Neurospora crassa gla-1, Glucoamylase

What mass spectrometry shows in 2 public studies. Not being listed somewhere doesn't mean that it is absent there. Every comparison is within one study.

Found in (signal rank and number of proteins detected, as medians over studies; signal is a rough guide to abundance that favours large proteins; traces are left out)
mycelium — #420 of 3600 (1 study)
conidia — #560 of 3600 (1 study)
cultured cells — #1900 of 3600 (1 study)